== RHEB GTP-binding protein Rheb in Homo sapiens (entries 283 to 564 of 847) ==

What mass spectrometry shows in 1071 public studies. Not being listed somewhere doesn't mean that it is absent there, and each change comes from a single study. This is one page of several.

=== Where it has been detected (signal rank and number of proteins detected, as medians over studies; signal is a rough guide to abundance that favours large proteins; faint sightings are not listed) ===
- pleura: rank 1800 of 5500 (1 study)
- OPM-2 cells: rank 2200 of 8100 (1 study)
- MAST109 cells: rank 2300 of 8700 (1 study)
- RCC4 cells: rank 2000 of 6300 (1 study)
- mature monocyte-derived dendritic cells (Homo sapiens with human herpesvirus 1): rank 1500 of 3800 (1 study)
- ovarian tumor: rank 2100 of 7300 (3 studies, 1500 to 2500)
- UM-UC-3 cells: rank 1800 of 5200 (1 study)
- NB4 cells: rank 1700 of 4900 (2 studies, 1600 to 1800)
- meninges: rank 1400 of 3100 (1 study)
- SK-N-BE(2) cells: rank 2000 of 6600 (2 studies, 580 to 3400)
- exocrine pancreas: rank 1900 of 5800 (2 studies, 1800 to 2000)
- hepatocyte-like cells: rank 1400 of 3300 (1 study)
- 143B cells: rank 1700 of 4500 (1 study)
- MFM223 and MDA-MB-231 cells: rank 2100 of 6900 (1 study)
- iPSC-derived neural cells: rank 2300 of 8300 (1 study)
- monocyte-derived mature dendritic cells (Homo sapiens with Human alphaherpesvirus 1): rank 1600 of 3900 (1 study)
- iPSC-derived retinal pigment epithelium: rank 2200 of 7600 (1 study)
- Ewing sarcoma cells: rank 2100 of 7300 (1 study)
- bone marrow stromal stem cells: rank 1500 of 3700 (1 study)
- leukemic stem/progenitor cells: rank 2200 of 7800 (1 study)
- endothelial colony forming cells: rank 2300 of 8300 (1 study)
- skin organoid epidermis: rank 2100 of 7100 (1 study)
- iPSC-derived cardiac cells: rank 2100 of 6800 (1 study)
- pelvis bone marrow: rank 1900 of 5500 (1 study)
- N/TERT-1 keratinocytes: rank 2100 of 6900 (1 study)
- HL-60 cells: rank 1900 of 5500 (4 studies, 910 to 2300)
- mature monocyte-derived dendritic cells (Homo sapiens with human herpesvirus 2): rank 1600 of 3800 (1 study)
- Capan-2 cells: rank 1200 of 2400 (3 studies, 910 to 1300)
- monocyte-derived mature dendritic cells (Homo sapiens with Human alphaherpesvirus 2): rank 1600 of 3900 (1 study)
- high-grade glioma: rank 1500 of 3500 (2 studies, 1400 to 1600)
- bone marrow plasma cells: rank 2000 of 5900 (1 study)
- metastatic pancreatic ductal adenocarcinoma tumor: rank 2100 of 7000 (1 study)
- gastric cancer cell lines: rank 2200 of 7500 (1 study)
- skull: rank 1700 of 4200 (2 studies, 1600 to 1700)
- HFFF-TERT fibroblasts (Homo sapiens with human cytomegalovirus): rank 1900 of 5800 (1 study)
- T47D cells: rank 1800 of 5200 (6 studies, 1500 to 2200)
- H226 cells: rank 1400 of 3100 (1 study)
- glioblastoma tumor: rank 1400 of 3100 (1 study)
- renal proximal tubular epithelial cells: rank 2200 of 7500 (1 study)
- SUP-T1 cells: rank 1300 of 2700 (2 studies, 800 to 1900)
- iPSC-derived microglia: rank 2100 of 6500 (3 studies, 1300 to 2800)
- MM6 cells: rank 2000 of 5900 (1 study)
- proximal tubular epithelial cells: rank 2100 of 6400 (1 study)
- Caco-2 cells (Homo sapiens with Severe acute respiratory syndrome coronavirus 2): rank 1800 of 5100 (4 studies, 940 to 2900)
- granulosa cells: rank 1700 of 4600 (2 studies, 1500 to 2000)
- LS180 cells: rank 2700 of 11000 (1 study)
- brain microvascular endothelial cells: rank 1800 of 4900 (5 studies, 1500 to 2100)
- KCNR cells: rank 2400 of 8700 (1 study)
- HFFF-TERT fibroblasts (Homo sapiens with Human betaherpesvirus 5): rank 2200 of 7000 (2 studies, 2000 to 2400)
- coronary artery smooth muscle cells: rank 1600 of 3800 (1 study)
- teratoma: rank 1500 of 3400 (1 study)
- liver metastasis: rank 2200 of 7000 (1 study)
- giant cell tumor of bone cells: rank 2200 of 7000 (1 study)
- 293T cells: rank 1900 of 5400 (2 studies, 1600 to 2200)
- pericytes (Homo sapiens with Severe acute respiratory syndrome coronavirus 2): rank 2100 of 6500 (1 study)
- Caco-2 cells: rank 1800 of 4500 (5 studies, 860 to 2900)
- skin fibroblasts: rank 1800 of 4500 (5 studies, 860 to 5200)
- cardiac organoids: rank 1900 of 5200 (2 studies, 1700 to 2100)
- BT40 cells: rank 1800 of 4600 (1 study)
- Mast97 cells: rank 2500 of 8700 (1 study)
- ML-2 cells: rank 2000 of 5800 (1 study)
- mobilized peripheral blood CD34+ cells: rank 2400 of 8300 (1 study)
- kidney endothelial cells: rank 2400 of 8500 (1 study)
- mesenchymal stem cells: rank 2200 of 6800 (3 studies, 1900 to 2500)
- PSN1 cells: rank 2500 of 8900 (1 study)
- astrocytes (Homo sapiens with Severe acute respiratory syndrome coronavirus 2): rank 2000 of 5600 (1 study)
- A549 cells (Homo sapiens with Human adenovirus C serotype 5): rank 2000 of 5600 (1 study)
- A673 cells: rank 2000 of 5900 (2 studies, 1300 to 2800)
- patient-derived tumoroids: rank 2200 of 6600 (1 study)
- imBMEP-A cells: rank 1600 of 3500 (1 study)
- adrenal gland: rank 2100 of 6300 (3 studies, 1900 to 2200)
- LPS141 cells: rank 2200 of 6600 (1 study)
- PL45 cells: rank 1300 of 2500 (1 study)
- neutrophils: rank 1500 of 3200 (3 studies, 1400 to 1800)
- WPMY-1 cells: rank 1500 of 3100 (1 study)
- diffuse intrinsic pontine glioma cells: rank 1500 of 3300 (1 study)
- embryonic stem cells: rank 2300 of 7200 (5 studies, 920 to 2700)
- cytotrophoblast progenitor cells: rank 1500 of 2900 (1 study)
- OECM-1 cells: rank 2200 of 6700 (1 study)
- trigeminal ganglion: rank 1300 of 2300 (1 study)
- KMS-34 cells: rank 1800 of 4700 (1 study)
- organotypic epidermis: rank 2200 of 6700 (1 study)
- medulloblastoma tumor: rank 2500 of 8300 (1 study)
- jejunal enteroids: rank 2200 of 6700 (1 study)
- lung tumor: rank 2200 of 6600 (3 studies, 2100 to 2300)
- skull bone marrow: rank 1800 of 4300 (1 study)
- coronary artery endothelial cells: rank 1900 of 4700 (3 studies, 1400 to 2500)
- HPAF-II cells: rank 1600 of 3400 (2 studies, 1300 to 1900)
- colorectal tumor: rank 1900 of 5100 (4 studies, 520 to 2500)
- THP-1 cells (Homo sapiens with Semliki Forest virus): rank 1900 of 4900 (1 study)
- Huh7 cells (Homo sapiens with MERS coronavirus): rank 2300 of 6900 (1 study)
- iPSC-derived podocytes: rank 1600 of 3400 (1 study)
- lung endothelial cells: rank 2500 of 8500 (1 study)
- cerebellum: rank 1700 of 3700 (4 studies, 1400 to 2100)
- HaCaT cells: rank 2500 of 8400 (3 studies, 1200 to 2800)
- HD-MB03 cells: rank 1800 of 4300 (2 studies, 1400 to 2200)
- Huh7 cells: rank 2400 of 7400 (9 studies, middle half 1800 to 2400)
- LP-1 cells: rank 2500 of 8100 (1 study)
- A549-ACE2 cells: rank 2100 of 5700 (3 studies, 1100 to 2300)
- prostate cancer organoids: rank 2300 of 7100 (1 study)
- occipital cortex: rank 1700 of 3800 (1 study)
- temporal lobe: rank 1700 of 3800 (1 study)
- MV4-11 cells: rank 2200 of 6300 (6 studies, 1300 to 2900)
- CD4+ CAR-T cells: rank 2000 of 5100 (1 study)
- anterior lens capsule: rank 2000 of 5500 (1 study)
- lung: rank 2400 of 7300 (4 studies, 1100 to 2600)
- monocytes: rank 1500 of 2800 (1 study)
- MM.1S cells: rank 2200 of 5900 (7 studies, 1500 to 3400)
- brain organoids (Homo sapiens with Oropouche virus): rank 2000 of 5200 (1 study)
- ECRF24 cells: rank 1600 of 3300 (1 study)
- PNT1A cells: rank 2100 of 5300 (1 study)
- prostate cancer cells: rank 2600 of 8400 (2 studies, 2300 to 2800)
- HSMM-C3 cells: rank 1800 of 4100 (1 study)
- BJ-5ta cells: rank 2300 of 6400 (1 study)
- NCI-H1650 cells: rank 1600 of 3300 (1 study)
- A549-ACE2 cells (Homo sapiens with Severe acute respiratory syndrome coronavirus 2): rank 2200 of 5700 (3 studies, 990 to 2400)
- bone marrow mesenchymal progenitor cells: rank 1700 of 3500 (1 study)
- Huh7 xenograft tumor (Homo sapiens with Mus musculus): rank 1900 of 4400 (1 study)
- monocytes (Homo sapiens with Zika virus): rank 1500 of 2800 (1 study)
- Ramos cells: rank 2100 of 5500 (4 studies, 1700 to 3300)
- TT cells: rank 2600 of 8100 (1 study)
- colon organoids: rank 2500 of 7500 (1 study)
- ventricular zone: rank 1500 of 2600 (1 study)
- NCI-H838 cells: rank 1600 of 3100 (1 study)
- Jurkat cells: rank 2300 of 6500 (14 studies, middle half 1900 to 2600)
- podocytes: rank 1500 of 2700 (2 studies, 1400 to 1500)
- NCI-H1568 cells: rank 2400 of 7200 (1 study)
- H460 cells: rank 2300 of 6500 (1 study)
- rectal cancer: rank 1800 of 4000 (1 study)
- pancreatic β-like cell spheroids: rank 1400 of 2400 (1 study)
- Expi293F cells: rank 1700 of 3400 (1 study)
- PLB-985 cells: rank 2200 of 5900 (1 study)
- frontal cortex: rank 1800 of 3700 (3 studies, 1500 to 1900)
- medulloblastoma: rank 2600 of 7700 (2 studies, 2400 to 2700)
- keratinocytes: rank 1800 of 4000 (5 studies, 1100 to 1900)
- DKFZ-BT40 cells: rank 2200 of 5600 (1 study)
- AsPC-1 cells: rank 2100 of 5300 (2 studies, 2000 to 2300)
- WaGa cells (Homo sapiens with Merkel cell polyomavirus): rank 1900 of 4200 (1 study)
- DKFZ-BT66 cells: rank 2200 of 5700 (1 study)
- dermal lymphatic endothelial cells: rank 2000 of 4600 (1 study)
- skin: rank 2000 of 4700 (5 studies, 1900 to 2700)
- dental pulp stem cells: rank 2000 of 4400 (1 study)
- BT12 cells: rank 1400 of 2400 (1 study)
- induced hepatocytes: rank 2300 of 5900 (1 study)
- glioblastoma stem cells: rank 1600 of 2900 (2 studies, 1500 to 1700)
- trophectoderm stem cells: rank 1600 of 3000 (1 study)
- hippocampus: rank 1900 of 4100 (2 studies, 1500 to 2300)
- astrocytes (Homo sapiens with Human immunodeficiency virus 1 with Severe acute respiratory syndrome coronavirus 2): rank 2200 of 5600 (1 study)
- pancreatic tumor: rank 2700 of 8200 (2 studies, 2600 to 2800)
- RPMI-8226 cells: rank 2400 of 6200 (2 studies, 1900 to 2800)
- bone marrow mesenchymal stem cells: rank 2200 of 5500 (2 studies, 2200 to 2300)
- bone marrow mesenchymal stromal cells: rank 2100 of 4800 (2 studies, 1600 to 2600)
- blood neutrophils: rank 1900 of 4000 (7 studies, 410 to 2500)
- OCI-Ly1 cells: rank 2700 of 7900 (1 study)
- iPSC-derived cardiomyocytes: rank 2400 of 6000 (5 studies, 1400 to 2700)
- skin-derived mast cells: rank 2000 of 4100 (1 study)
- A549-ACE2 cells (Homo sapiens with Severe acute respiratory syndrome-related coronavirus): rank 2300 of 5700 (1 study)
- CHLA-266 cells: rank 1600 of 2700 (1 study)
- AC16 cells (Homo sapiens with Severe acute respiratory syndrome coronavirus 2): rank 2000 of 4400 (1 study)
- low-grade serous ovarian carcinoma cell lines: rank 2300 of 5500 (1 study)
- pluripotent stem cells: rank 2300 of 5600 (1 study)
- HPAC cells: rank 2000 of 4300 (2 studies, 1500 to 2500)
- intrahepatic cholangiocarcinoma cell lines: rank 1600 of 2700 (1 study)
- urothelial cells (Homo sapiens with BK polyomavirus): rank 2700 of 7500 (1 study)
- MCF7 and T47D cells: rank 2600 of 7400 (1 study)
- SUIT-2 cells: rank 1500 of 2300 (2 studies)
- NCI-H2030 cells: rank 2300 of 5600 (2 studies, 2000 to 2600)
- WI-38 cells: rank 1600 of 2500 (1 study)
- cartilage chondrocytes: rank 1700 of 3100 (1 study)
- hepatic progenitor cells: rank 1800 of 3400 (1 study)
- BxPC-3 cells: rank 1500 of 2400 (1 study)
- RERF-LC-KJ cells: rank 1800 of 3300 (1 study)
- pancreas: rank 2500 of 6200 (3 studies, 2100 to 3200)
- urothelial cells: rank 2700 of 7500 (1 study)
- hematopoietic stem cells: rank 1800 of 3500 (1 study)
- cardiac fibroblasts: rank 2000 of 3900 (1 study)
- CD4+ T cells: rank 2800 of 7700 (2 studies, 2100 to 3400)
- heart: rank 2000 of 4200 (3 studies, 1600 to 2400)
- CHME3 cells: rank 1900 of 3800 (1 study)
- liver sinusoidal endothelial cells: rank 2600 of 6800 (1 study)
- U2OS cells: rank 2600 of 6500 (14 studies, middle half 2100 to 2800)
- foreskin fibroblasts: rank 1700 of 3000 (3 studies, 1600 to 2100)
- bladder cancer cell lines: rank 2200 of 4900 (1 study)
- Hs 766T cells: rank 1600 of 2700 (1 study)
- heart left ventricle: rank 2600 of 6800 (2 studies, 2000 to 3300)
- VCaP cells: rank 2500 of 6300 (2 studies, 2000 to 3100)
- SCaBER cells: rank 2300 of 5400 (1 study)
- PeTa cells: rank 1900 of 3700 (1 study)
- ovarian carcinoma: rank 2100 of 4400 (1 study)
- DLD-1 cells: rank 2600 of 6600 (5 studies, 1800 to 3200)
- U937 cells: rank 2300 of 5400 (6 studies, 1500 to 2700)
- ME-1 cells: rank 2400 of 5800 (1 study)
- OV231 cells: rank 2700 of 7200 (1 study)
- primary hepatocytes: rank 2400 of 5400 (2 studies, 2300 to 2400)
- JeKo-1 cells: rank 2400 of 5500 (1 study)
- H1975 cells: rank 1800 of 3000 (1 study)
- brown adipocytes: rank 1800 of 3100 (1 study)
- HMy2.C1R cells: rank 2800 of 7700 (1 study)
- UT-7 cells: rank 2500 of 5900 (1 study)
- skin mast cells: rank 1800 of 2900 (1 study)
- HFE145 cells: rank 1600 of 2400 (1 study)
- PEO1 cells: rank 2600 of 6300 (1 study)
- endothelial cells: rank 2200 of 4300 (1 study)
- umbilical vein endothelial cells: rank 2500 of 5600 (4 studies, 1200 to 3100)
- colon goblet cells: rank 2700 of 6800 (1 study)
- OV81.2 cells: rank 2800 of 7200 (1 study)
- LOUCY cells: rank 2000 of 3600 (1 study)
- CFPAC-1 cells: rank 1600 of 2300 (1 study)
- 1BR3-hTERT cells: rank 2800 of 7400 (1 study)
- breast: rank 2700 of 6600 (2 studies, 2300 to 3100)
- HepG2 cells: rank 2700 of 6400 (18 studies, middle half 2300 to 3000)
- BeWo b30 cells: rank 2100 of 4000 (1 study)
- EBC-1 cells: rank 2800 of 7100 (1 study)
- HepaRG cells: rank 1600 of 2400 (1 study)
- SK-N-SH cells (Homo sapiens with West Nile virus): rank 1900 of 3200 (1 study)
- T cells: rank 2200 of 4400 (4 studies, 1100 to 2700)
- KG-1 cells: rank 2600 of 6000 (1 study)
- MKL-1 cells (Homo sapiens with Merkel cell polyomavirus): rank 2100 of 3900 (1 study)
- LS174T cells: rank 2600 of 6000 (1 study)
- stem cell-derived cardiomyocyte aggregates: rank 2100 of 4000 (1 study)
- HPDE cells: rank 1700 of 2500 (1 study)
- adipose-derived stem cells: rank 1900 of 3100 (1 study)
- iPSC-derived astrocytes: rank 2800 of 6800 (4 studies, 1600 to 3800)
- temporal artery: rank 2200 of 4200 (1 study)
- kidney organoids: rank 2100 of 3800 (2 studies)
- Ishikawa cells: rank 2500 of 5400 (2 studies, 1600 to 3300)
- occipital artery: rank 2200 of 4200 (1 study)
- femoral artery: rank 2000 of 3600 (1 study)
- fibroblasts (Homo sapiens with human cytomegalovirus): rank 2800 of 6600 (1 study)
- synovial fibroblasts: rank 2600 of 6000 (1 study)
- H1944 cells: rank 1800 of 2700 (1 study)
- Kasumi-1 cells: rank 2300 of 4500 (3 studies, 1700 to 2300)
- lung adenocarcinoma cells: rank 2900 of 7100 (2 studies, 2400 to 3400)
- KG-1a cells: rank 2600 of 6000 (1 study)
- SK-HEP-1 cells: rank 2100 of 3600 (1 study)
- lentoid bodies: rank 3200 of 8700 (1 study)
- colorectal cancer organoids: rank 2700 of 6300 (2 studies, 1600 to 3900)
- ovarian clear cell carcinoma cells: rank 2700 of 6100 (1 study)
- olfactory mucosa: rank 2000 of 3300 (1 study)
- HMC3 cells: rank 3100 of 8100 (2 studies, 2900 to 3300)
- hepatic stellate cells: rank 2800 of 6400 (1 study)
- skeletal muscle myotubes: rank 2100 of 3600 (1 study)
- LNCaP cells: rank 2800 of 6400 (4 studies, 2400 to 3300)
- MEL202 R625G-DEG cells: rank 3100 of 7900 (1 study)
- MD55A3 cells: rank 3000 of 7700 (1 study)
- Hep3B2.1-7 cells: rank 2800 of 6600 (1 study)
- transplanted colon organoids: rank 2400 of 4700 (1 study)
- Tig120 fibroblasts: rank 2100 of 3500 (1 study)
- sonicate fluid: rank 1800 of 2700 (1 study)
- ABC-1 cells: rank 2000 of 3300 (1 study)
- N/TERT keratinocytes: rank 2400 of 4700 (1 study)
- HFFF2 cells: rank 2900 of 6700 (1 study)
- testis: rank 2700 of 5700 (1 study)
- left atrium: rank 2600 of 5300 (1 study)
- QBI-293 cells: rank 2900 of 7000 (1 study)
- iPS cells: rank 2300 of 4300 (3 studies, 1300 to 2600)
- ALL-SIL cells: rank 2000 of 3300 (1 study)
- epidermis: rank 1800 of 2600 (1 study)
- intestinal organoid monolayers (Homo sapiens with microbial community): rank 2800 of 6300 (1 study)
- medulla oblongata: rank 1900 of 2900 (1 study)
- retinal pigment epithelium: rank 3000 of 7100 (1 study)
- adipose tissue mast cells: rank 1900 of 3000 (1 study)
- SK-N-SH cells (Homo sapiens with Japanese encephalitis virus): rank 2000 of 3200 (1 study)
- jejunal mucosa: rank 2900 of 6400 (1 study)
- MEG-01 cells: rank 3100 of 7300 (2 studies, 2400 to 3700)
- JSQ-3 cells: rank 2000 of 3300 (1 study)
- myocardium: rank 1900 of 2800 (1 study)
- pancreatic duct-like organoids: rank 2600 of 5000 (2 studies, 2200 to 2900)
- bone marrow stromal cells: rank 1900 of 2800 (2 studies, 1100 to 2800)
- parietal cortex: rank 2200 of 3700 (1 study)
- OCI-AML5 cells: rank 2800 of 5900 (1 study)
- SK-N-SH cells: rank 2100 of 3300 (1 study)
- SU.86.86 cells: rank 3200 of 7900 (1 study)
- low-density neutrophils: rank 2100 of 3200 (1 study)
- EOL-1 cells: rank 2800 of 5900 (1 study)
- SW1990 cells: rank 3100 of 7000 (1 study)
- NCI-H929 cells: rank 3400 of 8500 (1 study)
- SCC-25 cells: rank 2100 of 3300 (1 study)
- memory T cells: rank 2800 of 5500 (1 study)
- A431/CCKBR cells: rank 2200 of 3500 (1 study)
- esophagus: rank 2500 of 4600 (2 studies, 2400 to 2700)
- CCRF-CEM cells: rank 2200 of 3600 (1 study)